**Early mouse embryos after 12 hours of untreated culture versus the starting point**

Early mouse embryos were profiled at the start and after 12 hours of untreated culture. Over this time the embryo degrades many oocyte-stored proteins and translates new ones as development proceeds toward zygotic genome activation.

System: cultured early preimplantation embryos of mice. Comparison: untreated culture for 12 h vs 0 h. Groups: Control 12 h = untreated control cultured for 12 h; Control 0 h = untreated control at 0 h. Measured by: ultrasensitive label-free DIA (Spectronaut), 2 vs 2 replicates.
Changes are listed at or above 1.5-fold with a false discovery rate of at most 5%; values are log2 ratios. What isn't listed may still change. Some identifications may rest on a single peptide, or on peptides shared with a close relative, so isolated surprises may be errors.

Of 4622 proteins compared, 51 were higher and 84 lower in “Control 12 h” than in “Control 0 h”.

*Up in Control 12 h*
Jup (Junction plakoglobin): +3.6, q=0.02; Krt8 (Keratin, type II cytoskeletal 8): +3.2, q=0.01; Ccna2 (Cyclin-A2): +3.1, q=0.02; Suz12 (Polycomb protein Suz12): +3.0, q=0.02; Arg1 (Arginase-1): +2.5, q=0.04; Tmem42 (Transmembrane protein 42): +2.5, q=0.02; Parp12 (Protein mono-ADP-ribosyltransferase PARP12): +2.4, q=0.003; Gtf2i (General transcription factor II-I): +2.4, q=0.02; Cat (Catalase): +2.4, q=0.02; Zc3h3 (Zinc finger CCCH domain-containing protein 3): +2.2, q=0.009; Prickle1 (Prickle-like protein 1): +2.2, q=0.03; Mtss1 (Protein MTSS 1): +2.2, q=0.04; Ticrr (Treslin): +2.1, q=0.03; H1-1 (Histone H1.1): +1.9, q=0.02; Ezhip (EZH inhibitory protein): +1.9, q=0.02; Nup35 (Nucleoporin NUP35): +1.8, q=0.02; Helq (Helicase POLQ-like): +1.8, q=0.01; Yap1 (Transcriptional coactivator YAP1): +1.8, q=0.008; Odf2 (Outer dense fiber protein 2): +1.8, q=0.01; Ppfia2 (Liprin-alpha-2): +1.8, q=0.02; Dbndd1 (Dysbindin domain-containing protein 1): +1.7, q=0.03; Tdrp (Testis development-related protein): +1.7, q=0.02; Ptbp1 (Polypyrimidine tract-binding protein 1): +1.6, q=0.03; Tcl1b5 (Protein TCL1B5): +1.6, q=0.02; Fam241b (Protein FAM241B): +1.5, q=0.02; Dclk1 (Serine/threonine-protein kinase DCLK1): +1.5, q=0.02; Fam117b (Protein FAM117B): +1.5, q=0.04; Tcl1b3 (Protein TCL1B3): +1.5, q=0.04; Cttnbp2nl (CTTNBP2 N-terminal-like protein): +1.5, q=0.03.
Tprg1l (Tumor protein p63-regulated gene 1-like protein): +1.4, q=0.04; Tcl1b1 (Protein TCL1B1): +1.4, q=0.02; Bcl2l10 (Bcl-2-like protein 10): +1.4, q=0.05; Scyl2 (SCY1-like protein 2): +1.3, q=0.02; Dcp1a (mRNA-decapping enzyme 1A): +1.2, q=0.02; Rnf185 (E3 ubiquitin-protein ligase RNF185): +1.1, q=0.03; Zbed3 (Zinc finger BED domain-containing protein 3): +1.1, q=0.02; Ankrd17 (Ankyrin repeat domain-containing protein 17): +1.1, q=0.02; Ctnnb1 (Catenin beta-1): +1.1, q=0.02; Dclk2 (Serine/threonine-protein kinase DCLK2): +1.0, q=0.02; Pcbp1 (Poly(rC)-binding protein 1): +1.0, q=0.04; Usp28 (Ubiquitin carboxyl-terminal hydrolase 28): +1.0, q=0.02; Lrrc40 (Leucine-rich repeat-containing protein 40): +1.0, q=0.02; Atl2 (Atlastin-2): +0.9, q=0.02; Tcl1a (T-cell leukemia/lymphoma protein 1A): +0.9, q=0.03; Fam210a (Protein FAM210A): +0.9, q=0.02; Pex13 (Peroxisomal membrane protein PEX13): +0.8, q=0.02; Pld1 (Phospholipase D1): +0.8, q=0.02; Ern1 (Serine/threonine-protein kinase/endoribonuclease IRE1): +0.8, q=0.04; Dnajb4 (DnaJ homolog subfamily B member 4): +0.8, q=0.05; Brox (BRO1 domain-containing protein BROX): +0.7, q=0.04; Ipo8 (Importin-8): +0.7, q=0.04.

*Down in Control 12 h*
Rbpms2 (RNA-binding protein with multiple splicing 2): -3.2, q=0.006; Mrps25 (Small ribosomal subunit protein mS25): -3.0, q=0.01; Pabpn1l (Embryonic polyadenylate-binding protein 2): -2.9, q=0.01; Pcgf1 (Polycomb group RING finger protein 1): -2.7, q=0.02; Astl (Astacin-like metalloendopeptidase): -2.6, q=0.003; Igf2bp2 (Insulin-like growth factor 2 mRNA-binding protein 2): -2.5, q=0.004; Esrp1 (Epithelial splicing regulatory protein 1): -2.5, q=0.006; Cst3 (Cystatin-C): -2.3, q=0.02; Gatad2a (Transcriptional repressor p66 alpha): -2.3, q=0.02; Akirin2 (Akirin-2): -2.3, q=0.008; Fbxo28 (F-box only protein 28): -2.3, q=0.03; Iap (IgE-binding protein): -2.2, q=0.04; Med17 (Mediator of RNA polymerase II transcription subunit 17): -2.2, q=0.02.
Vcan (Versican core protein): -2.2, q=0.006; Cdt1 (DNA replication factor Cdt1): -2.2, q=0.02; Ptges3 (Prostaglandin E synthase 3): -2.1, q=0.006; Galnt1 (Polypeptide N-acetylgalactosaminyltransferase 1): -2.1, q=0.02; Ybx3 (Y-box-binding protein 3): -2.0, q=0.02; Bmp15 (Bone morphogenetic protein 15): -2.0, q=0.01; Larp4b (La-related protein 4B): -2.0, q=0.01; Esrp2 (Epithelial splicing regulatory protein 2): -2.0, q=0.01; Birc3 (Baculoviral IAP repeat-containing protein 3): -1.9, q=0.006; Orc6 (Origin recognition complex subunit 6): -1.9, q=0.01; Kifc1 (Kinesin-like protein KIFC1): -1.8, q=0.02; Gpx6 (Glutathione peroxidase 6): -1.8, q=0.04; Eif4enif1 (Eukaryotic translation initiation factor 4E transporter): -1.8, q=0.007.
Gdf9 (Growth/differentiation factor 9): -1.8, q=0.01; Erp44 (Endoplasmic reticulum resident protein 44): -1.8, q=0.02; Cd55 (Complement decay-accelerating factor, GPI-anchored): -1.8, q=0.009; Rbm38 (RNA-binding protein 38): -1.8, q=0.02; Jag1 (Protein jagged-1): -1.7, q=0.02; Epsti1 (Epithelial-stromal interaction protein 1): -1.7, q=0.02; Saraf (Store-operated calcium entry-associated regulatory factor): -1.7, q=0.02; Sin3a (Paired amphipathic helix protein Sin3a): -1.7, q=0.01; Zar1 (Zygote arrest protein 1): -1.6, q=0.01; Plat (Tissue-type plasminogen activator): -1.6, q=0.008; Htra1 (Serine protease HTRA1): -1.6, q=0.01; Patl2 (Protein PAT1 homolog 2): -1.6, q=0.02; Nusap1 (Nucleolar and spindle-associated protein 1): -1.6, q=0.02.
Polr2i (DNA-directed RNA polymerase II subunit RPB9): -1.6, q=0.02; Celf2 (CUGBP Elav-like family member 2): -1.6, q=0.03; Elavl2 (ELAV-like protein 2): -1.5, q=0.01; Stg (Uncharacterized protein C6orf15 homolog): -1.5, q=0.03; Csnk1e (Casein kinase I isoform epsilon): -1.5, q=0.03; Izumo1r (Sperm-egg fusion protein Juno): -1.5, q=0.02; Zc2hc1a (Zinc finger C2HC domain-containing protein 1A): -1.4, q=0.05; Lrpap1 (Alpha-2-macroglobulin receptor-associated protein): -1.4, q=0.01; Dazl (Deleted in azoospermia-like): -1.4, q=0.02; Pld3 (5'-3' exonuclease PLD3): -1.4, q=0.04; Kif20b (Kinesin-like protein KIF20B): -1.4, q=0.04; Higd1a (HIG1 domain family member 1A, mitochondrial): -1.4, q=0.04; Kif4 (Chromosome-associated kinesin KIF4): -1.4, q=0.02.
Tmem70 (Transmembrane protein 70, mitochondrial): -1.3, q=0.03; Tpx2 (Targeting protein for Xklp2): -1.3, q=0.02; Sall4 (Sal-like protein 4): -1.3, q=0.01; Sap30 (Histone deacetylase complex subunit SAP30): -1.3, q=0.02; Mphosph6 (M-phase phosphoprotein 6): -1.3, q=0.01; Ybx1 (Y-box-binding protein 1): -1.3, q=0.02; Alg13 (UDP-N-acetylglucosamine transferase subunit ALG13): -1.2, q=0.03; Dnmt3l (DNA (cytosine-5)-methyltransferase 3-like): -1.2, q=0.02; Spdl1 (Protein Spindly): -1.2, q=0.02; Dclre1a (DNA cross-link repair 1A protein): -1.1, q=0.02; Fam83g (Protein FAM83G): -1.1, q=0.02; Ndfip1 (NEDD4 family-interacting protein 1): -1.1, q=0.02; Kif20a (Kinesin-like protein KIF20A): -1.1, q=0.02.
Psap (Prosaposin): -1.1, q=0.04; Cstf2 (Cleavage stimulation factor subunit 2): -1.1, q=0.02; Fn3krp (Ketosamine-3-kinase): -1.1, q=0.03; Tdrd1 (Tudor domain-containing protein 1): -1.0, q=0.02; Zswim3 (Zinc finger SWIM domain-containing protein 3): -1.0, q=0.02; Itpr1 (Inositol 1,4,5-trisphosphate-gated calcium channel ITPR1): -1.0, q=0.03; Ubap2 (Ubiquitin-associated protein 2): -1.0, q=0.03; Oosp1 (Oocyte-secreted protein 1): -1.0, q=0.02; Mycbp (c-Myc-binding protein): -1.0, q=0.02; Ybx2 (Y-box-binding protein 2): -0.9, q=0.02; Prc1 (Protein regulator of cytokinesis 1): -0.9, q=0.02; Tacc3 (Transforming acidic coiled-coil-containing protein 3): -0.9, q=0.02; Ccdc117 (Coiled-coil domain-containing protein 117): -0.9, q=0.05.
Cpsf2 (Cleavage and polyadenylation specificity factor subunit 2): -0.9, q=0.04; Celf1 (CUGBP Elav-like family member 1): -0.8, q=0.04; Rps25 (Small ribosomal subunit protein eS25): -0.8, q=0.03; Stxbp6 (Syntaxin-binding protein 6): -0.8, q=0.05; Asz1 (Ankyrin repeat, SAM and basic leucine zipper domain-containing protein 1): -0.8, q=0.03; Lamb1 (Laminin subunit beta-1): -0.6, q=0.05.

Oocyte-specific proteins including Gdf9, Bmp15, Astl, Pabpn1l and Rbpms2 decline, in line with the clearance of maternal factors. Cyclin-A2, Suz12, linker histone H1.1 and keratin 8 rise, which points to new synthesis. The lower levels of versican and cystatin-C may partly reflect loss of residual cumulus or follicular material rather than embryo biology.